OPA1 (Dynamin-like GTPase OPA1, mitochondrial) in Homo sapiens (entries 1 to 264 of 1058)

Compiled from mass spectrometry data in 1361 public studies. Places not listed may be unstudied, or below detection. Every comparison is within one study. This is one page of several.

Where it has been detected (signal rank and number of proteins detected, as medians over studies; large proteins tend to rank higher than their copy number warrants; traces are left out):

oocytes; rank 36 of 1900 (1 study)
premotor cortex; rank 68 of 3700 (1 study)
JJN-3 cells; rank 120 of 8400 (1 study)
CA1 region of hippocampus; rank 130 of 5300 (1 study)
entorhinal cortex; rank 140 of 4800 (1 study)
VM-Cub-1 cells; rank 100 of 2400 (1 study)
perirhinal cortex; rank 150 of 4900 (1 study)
iPSC-derived neuronal cells; rank 180 of 7600 (1 study)
right atrium; rank 170 of 5200 (2 studies, 120 to 220)
proximal tubular epithelial cells; rank 200 of 6400 (1 study)
NCI-H929 cells; rank 240 of 8500 (1 study)
prefrontal cortex; rank 180 of 5000 (2 studies, 110 to 260)
MCF7 and T47D cells; rank 240 of 7400 (1 study)
GSC456 glioblastoma stem cells; rank 230 of 7000 (1 study)
iPSC-derived neural cells; rank 260 of 8300 (1 study)
hippocampal graft (Homo sapiens with Mus musculus); rank 260 of 7600 (1 study)
left atrium; rank 230 of 5300 (1 study)
MEL202 R625G-DEG cells; rank 290 of 7900 (1 study)
NALM-6 cells; rank 300 of 8100 (1 study)
fibroblasts (Homo sapiens with Human betaherpesvirus 5); rank 270 of 6900 (1 study)
germinal vesicle oocytes; rank 260 of 6000 (1 study)
synovial membrane; rank 280 of 7000 (1 study)
K029A cells; rank 270 of 6600 (1 study)
2-cell embryo; rank 260 of 6100 (1 study)
TT cells; rank 300 of 8100 (1 study)
SU.86.86 cells; rank 310 of 7900 (1 study)
anterior lens capsule; rank 260 of 5500 (1 study)
cervical squamous cell carcinoma cells; rank 290 of 6300 (1 study)
middle temporal gyrus; rank 210 of 3200 (1 study)
N/TERT-1 keratinocytes; rank 310 of 6900 (1 study)
cortical organoids; rank 260 of 4900 (4 studies, 190 to 600)
KYSE-270 cells; rank 340 of 8300 (1 study)
left ventricle; rank 270 of 5000 (5 studies, 180 to 570)
RC-K8 cells; rank 340 of 7800 (1 study)
sensorimotor cortex; rank 220 of 3200 (1 study)
TEX cells; rank 320 of 6800 (1 study)
placental villi; rank 220 of 3200 (1 study)
OCI-Ly1 cells; rank 350 of 7900 (1 study)
SNU-C5 cells (Homo sapiens with Escherichia coli); rank 380 of 9100 (1 study)
hippocampus; rank 260 of 4100 (4 studies, 110 to 470)
KMS-34 cells; rank 280 of 4700 (1 study)
SW480 and SW620 cells; rank 250 of 3700 (1 study)
SNU-C5 cells; rank 370 of 8000 (1 study)
valve interstitial cells; rank 360 of 7600 (1 study)
Hs 578T cells; rank 320 of 5800 (1 study)
NUGC-4 cells; rank 200 of 2300 (1 study)
SaOS-2 cells; rank 360 of 7000 (1 study)
astrocytes (Homo sapiens with Human immunodeficiency virus 1 with Severe acute respiratory syndrome coronavirus 2); rank 320 of 5600 (1 study)
451Lu cells; rank 270 of 4000 (1 study)
NCM460 cells; rank 160 of 1300 (1 study)
SK-MEL-28 cells; rank 370 of 7000 (2 studies, 350 to 390)
breast cell lines; rank 220 of 2300 (1 study)
KM12L4a cells; rank 350 of 5600 (1 study)
Hep3B2.1-7 cells; rank 380 of 6600 (1 study)
left atrial appendage; rank 220 of 2200 (1 study)
urothelial cells (Homo sapiens with BK polyomavirus); rank 410 of 7500 (1 study)
HaCaT cells (Homo sapiens with Human alphaherpesvirus 1); rank 360 of 5800 (1 study)
nasal mucosa; rank 300 of 4000 (1 study)
urothelial cells; rank 420 of 7500 (1 study)
UPMD2 cells; rank 280 of 3200 (1 study)
renal proximal tubular epithelial cells; rank 430 of 7500 (1 study)
cerebral cortex; rank 370 of 5500 (5 studies, 140 to 820)
cancer cell lines; rank 420 of 6900 (2 studies, 190 to 650)
astrocytes (Homo sapiens with Severe acute respiratory syndrome coronavirus 2); rank 380 of 5600 (1 study)
COR-L24 cells; rank 470 of 8500 (1 study)
HLE-B3 cells; rank 350 of 4600 (1 study)
1411H cells; rank 240 of 2100 (1 study)
renal proximal tubular epithelial cells (Homo sapiens with BK polyomavirus); rank 450 of 7500 (1 study)
bladder cancer cell lines; rank 370 of 4900 (1 study)
blastocyst; rank 400 of 5800 (1 study)
MKN45 cells; rank 260 of 2400 (1 study)
TIG-3 cells; rank 430 of 6700 (1 study)
urothelial tumoroids; rank 330 of 3800 (1 study)
heart left ventricle; rank 300 of 3100 (5 studies, 120 to 560)
iPSC-derived cardioids; rank 360 of 4600 (1 study)
interventricular septum; rank 400 of 5400 (1 study)
UPMM3 cells; rank 310 of 3200 (1 study)
peripheral blood mononuclear cells; rank 420 of 5900 (5 studies, 350 to 1400)
prostate cancer cells; rank 460 of 7100 (3 studies, 370 to 1800)
RH36 cells; rank 360 of 4300 (1 study)
placental villi (Homo sapiens with Zika virus); rank 320 of 3200 (1 study)
HCCLM3 cells; rank 430 of 5800 (1 study)
craniopharyngioma; rank 340 of 3600 (1 study)
KBM-7 cells; rank 490 of 7500 (1 study)
HFFF-TERT fibroblasts (Homo sapiens with Human betaherpesvirus 5); rank 480 of 7000 (2 studies, 390 to 560)
mesangial cells; rank 470 of 6800 (1 study)
MDA-MB-435 cells; rank 260 of 2000 (1 study)
CD4+CCR6+ T cells; rank 410 of 5000 (1 study)
1BR3-hTERT cells; rank 500 of 7400 (1 study)
occipital artery; rank 390 of 4200 (1 study)
A549 cells (Homo sapiens with Simian adenovirus Y25 with Severe acute respiratory syndrome coronavirus 2); rank 480 of 6400 (1 study)
UPMM2 cells; rank 330 of 3000 (1 study)
pericytes; rank 500 of 6500 (1 study)
frontal cortex; rank 370 of 3500 (6 studies, 140 to 630)
retinal pigment epithelium; rank 520 of 7100 (1 study)
MRC-5 cells (Homo sapiens with Simian adenovirus Y25 with Severe acute respiratory syndrome coronavirus 2); rank 480 of 5900 (1 study)
LS180 cells; rank 650 of 11000 (1 study)
skin-derived mast cells; rank 400 of 4100 (1 study)
naive pluripotent stem cells; rank 420 of 4300 (1 study)
temporal cortex; rank 440 of 4800 (2 studies)
pericytes (Homo sapiens with Severe acute respiratory syndrome coronavirus 2); rank 510 of 6500 (1 study)
iPSC-derived retinal pigment epithelium; rank 560 of 7600 (1 study)
temporal artery; rank 420 of 4200 (1 study)
MDA-MB-231-LM2 cells; rank 480 of 5600 (1 study)
A549-hACE2 cells; rank 530 of 6700 (1 study)
pancreatic neuroendocrine neoplasm; rank 560 of 7000 (1 study)
HBLAK cells; rank 330 of 2400 (1 study)
pericytes (Homo sapiens with Human immunodeficiency virus 1 with Severe acute respiratory syndrome coronavirus 2); rank 550 of 6500 (1 study)
A549-hACE2 cells (Homo sapiens with Severe acute respiratory syndrome coronavirus 2); rank 560 of 6700 (1 study)
peripheral blood leukocytes; rank 440 of 4100 (1 study)
kidney tubulointerstitium; rank 570 of 6800 (1 study)
embryoid bodies; rank 580 of 7200 (1 study)
GP2d cells; rank 540 of 6200 (1 study)
SF188 cells; rank 360 of 2800 (1 study)
kidney tubular epithelial cells; rank 660 of 9200 (1 study)
LNCaP AI cells; rank 570 of 6700 (1 study)
peripheral blood AML blasts; rank 520 of 5500 (1 study)
NCI-H1568 cells; rank 600 of 7200 (1 study)
dorsolateral prefrontal cortex; rank 380 of 2800 (1 study)
peripheral blood leukemia cells; rank 540 of 5600 (3 studies, 530 to 700)
iris; rank 380 of 2800 (1 study)
brain; rank 490 of 4700 (5 studies, 360 to 1000)
T2 cells; rank 500 of 4700 (1 study)
LM2 cells; rank 620 of 7400 (1 study)
92-1 cells; rank 390 of 2900 (1 study)
WM239A cells; rank 620 of 7200 (1 study)
RT-112 cells; rank 370 of 2600 (1 study)
infrarenal aorta; rank 360 of 2300 (1 study)
differentiated neural progenitor cells; rank 570 of 5900 (1 study)
H4 cells; rank 540 of 5100 (1 study)
RPMI-8226 cells; rank 600 of 6200 (2 studies, 420 to 780)
luminal progenitor cells; rank 580 of 5800 (1 study)
acute myeloid leukemia cells; rank 500 of 4300 (1 study)
CHME3 cells; rank 470 of 3800 (1 study)
ME-1 cells; rank 580 of 5800 (1 study)
ovarian clear cell carcinoma cells; rank 600 of 6100 (1 study)
stem cell-derived cerebral organoids; rank 580 of 5600 (1 study)
cultured cancer cells; rank 720 of 8300 (1 study)
T-ALL cells; rank 680 of 7500 (1 study)
embryonic stem cells; rank 670 of 7100 (6 studies, 500 to 1800)
skin mast cells; rank 430 of 2900 (1 study)
PC-3 cells; rank 620 of 5800 (10 studies, middle half 580 to 790)
HEL92.1.7 cells; rank 630 of 5800 (1 study)
cultured adipocytes; rank 640 of 6000 (1 study)
RKO cells; rank 600 of 5200 (9 studies, middle half 560 to 740)
placenta barrier model; rank 690 of 7000 (1 study)
adipose tissue mast cells; rank 450 of 3000 (1 study)
MM6 cells; rank 640 of 5900 (1 study)
Ewing sarcoma xenograft tumors (Homo sapiens with Mus musculus); rank 630 of 5600 (1 study)
induced hepatocytes; rank 640 of 5900 (1 study)
HK-2 cells (Homo sapiens with Severe acute respiratory syndrome coronavirus 2); rank 560 of 4300 (1 study)
CD34+ hematopoietic stem/progenitor cells; rank 710 of 7000 (1 study)
temporal lobe; rank 520 of 3800 (1 study)
gastric cancer cell lines; rank 750 of 7500 (1 study)
Mono-Mac-6 cells; rank 680 of 6000 (1 study)
fibroblasts (Homo sapiens with human cytomegalovirus); rank 720 of 6600 (1 study)
OV231 cells; rank 750 of 7200 (1 study)
SET-2 cells; rank 690 of 5900 (1 study)
blood serum; rank 330 of 1300 (1 study)
occipital cortex; rank 560 of 3800 (1 study)
cerebellum; rank 550 of 3700 (5 studies, 180 to 830)
medulloblastoma; rank 800 of 7700 (2 studies, 680 to 920)
white matter; rank 460 of 2600 (5 studies, 240 to 1300)
stem cell-derived cardiomyocyte aggregates; rank 570 of 4000 (1 study)
left ventricle myocardium; rank 470 of 2700 (3 studies, 440 to 540)
pleura; rank 680 of 5500 (1 study)
ABC-1 cells; rank 530 of 3300 (1 study)
midbrain organoids; rank 610 of 4400 (2 studies, 540 to 680)
RS4;11 cells; rank 710 of 5800 (1 study)
GAMG cells; rank 780 of 7000 (2 studies, 660 to 900)
T47D cells; rank 610 of 4300 (8 studies, middle half 310 to 890)
kidney cortex; rank 640 of 4600 (2 studies, 450 to 830)
skeletal muscle myotubes; rank 560 of 3400 (2 studies, 340 to 770)
SNU-423 cells; rank 770 of 6600 (1 study)
PEO1 cells; rank 750 of 6300 (1 study)
substantia nigra; rank 540 of 3200 (4 studies, 150 to 840)
HSMM-C3 cells; rank 610 of 4100 (1 study)
MOLT-4 cells; rank 710 of 5600 (2 studies, 690 to 740)
BPH1 cells; rank 380 of 1600 (1 study)
cultured breast cell line; rank 800 of 6900 (1 study)
UT-7 cells; rank 740 of 5900 (1 study)
osteosarcoma cells; rank 810 of 7100 (1 study)
testis; rank 600 of 3900 (2 studies, 480 to 730)
SW1990 cells; rank 810 of 7000 (1 study)
OMM2.3 cells; rank 560 of 3300 (1 study)
ML-2 cells; rank 750 of 5800 (1 study)
PL-21 cells; rank 750 of 5700 (1 study)
SIG-M5 cells; rank 750 of 5800 (1 study)
heart; rank 550 of 3100 (4 studies, 370 to 680)
MD55A3 cells; rank 870 of 7700 (1 study)
fibroblasts (Homo sapiens with Murine respirovirus); rank 850 of 7300 (1 study)
cerebellar cortex; rank 380 of 1500 (1 study)
low-grade serous ovarian cancer cells; rank 580 of 3400 (1 study)
NB1 cells; rank 920 of 8300 (2 studies, 170 to 1700)
right ventricle myocardium; rank 520 of 2600 (1 study)
lentoid bodies; rank 940 of 8700 (1 study)
WaGa cells (Homo sapiens with Merkel cell polyomavirus); rank 650 of 4200 (1 study)
patient-derived glioblastoma cells; rank 650 of 4100 (1 study)
SW1710 cells; rank 510 of 2500 (1 study)
U1 cells (Homo sapiens with Human immunodeficiency virus 1); rank 820 of 6400 (1 study)
Huh7 cells (Homo sapiens with MERS coronavirus); rank 850 of 6900 (1 study)
induced neurons; rank 780 of 5900 (5 studies, 390 to 1100)
Merkel cell carcinoma xenograft tumor (Homo sapiens with Mus musculus); rank 1100 of 11000 (1 study)
medulloblastoma tumor; rank 940 of 8300 (1 study)
naive T cells; rank 760 of 5400 (1 study)
iPS cells; rank 600 of 3400 (5 studies, 520 to 2400)
low-grade serous ovarian carcinoma cell lines; rank 770 of 5500 (1 study)
U251 cells; rank 770 of 5400 (3 studies, 570 to 1700)
memory T cells; rank 780 of 5500 (1 study)
PeTa cells; rank 640 of 3700 (1 study)
skin tumor; rank 850 of 6500 (1 study)
MDA-MB-468 cells; rank 790 of 5600 (5 studies, 620 to 970)
BT-549 cells; rank 820 of 5900 (4 studies, 450 to 2100)
BT-474 cells; rank 810 of 5800 (4 studies, 120 to 2900)
SGBS preadipocytes; rank 540 of 2600 (1 study)
Calu-3 cells; rank 920 of 7400 (2 studies, 360 to 1500)
SW480 cells; rank 880 of 6700 (8 studies, middle half 690 to 1100)
cancer-associated fibroblasts; rank 880 of 6700 (2 studies, 410 to 1300)
OCI-AML2 cells; rank 780 of 5200 (2 studies, 740 to 810)
iPSC-derived neurons; rank 880 of 6800 (6 studies, 440 to 1300)
dentate gyrus; rank 750 of 4900 (1 study)
myocardium; rank 580 of 2800 (1 study)
urothelial tumor cells; rank 660 of 3700 (1 study)
A549 cells (Homo sapiens with Human adenovirus C serotype 5); rank 820 of 5600 (1 study)
LNCaP cells; rank 770 of 5000 (8 studies, middle half 550 to 1300)
NB4 cells; rank 770 of 4900 (2 studies, 750 to 790)
muscle-tendon tissue; rank 600 of 3000 (1 study)
olfactory bulb; rank 610 of 3000 (2 studies, 360 to 860)
OE19 cells; rank 630 of 3200 (1 study)
MelJuSo cells; rank 790 of 5000 (2 studies, 240 to 1300)
colorectal cancer organoids; rank 880 of 6200 (3 studies, 480 to 1700)
HFFF2 cells (Homo sapiens with Human betaherpesvirus 5); rank 930 of 6800 (1 study)
Caco-2 cells (Homo sapiens with Severe acute respiratory syndrome coronavirus 2); rank 800 of 5100 (4 studies, 670 to 960)
MIA PaCa-2 cells; rank 810 of 5200 (12 studies, middle half 610 to 1100)
Flp-In T-REx 293 cells; rank 1000 of 8300 (1 study)
kidney tubules; rank 800 of 5000 (1 study)
D283 Med cells; rank 1100 of 9600 (1 study)
differentiated neurons; rank 640 of 3200 (1 study)
endothelial cells; rank 750 of 4300 (1 study)
KCNR cells; rank 1100 of 8700 (1 study)
CD34+ bone marrow cells; rank 740 of 4100 (1 study)
Huh7 cells (Homo sapiens with SARS coronavirus); rank 920 of 6500 (1 study)
NCI-H23 cells; rank 850 of 5400 (2 studies, 590 to 1100)
motor cortex; rank 640 of 3000 (1 study)
Calu-3 cells (Homo sapiens with Severe acute respiratory syndrome coronavirus 2); rank 990 of 7400 (4 studies, 360 to 1500)
pluripotent stem cell-derived neurons; rank 740 of 4100 (1 study)
soleus muscle; rank 790 of 4700 (2 studies, 580 to 1000)
MRC-5 cells; rank 800 of 4700 (2 studies, 420 to 1200)
myospheres; rank 580 of 2500 (1 study)
VCaP cells; rank 920 of 6300 (2 studies, 520 to 1300)
metastatic pancreatic ductal adenocarcinoma tumor; rank 980 of 7000 (1 study)
PC-3 and PC-3M cells; rank 600 of 2600 (1 study)
MEG-01 cells; rank 1000 of 7300 (2 studies, 510 to 1500)
enteroids; rank 940 of 6300 (1 study)
CD3+ T cells; rank 660 of 3100 (1 study)
DKFZ-BT66 cells; rank 890 of 5700 (1 study)
C-28/I2 cells; rank 730 of 3800 (1 study)
bone marrow plasma cells; rank 830 of 4900 (2 studies, 490 to 1200)
iPSC-derived cardiac cells; rank 980 of 6800 (1 study)
UM-UC-3 cells; rank 760 of 4100 (2 studies, 540 to 990)
iPSC-derived myoblasts; rank 900 of 5700 (1 study)
liver spheroids; rank 720 of 3700 (2 studies, 670 to 780)
SKM-1 cells; rank 930 of 6000 (1 study)
HaCaT cells; rank 750 of 3900 (7 studies, 340 to 1800)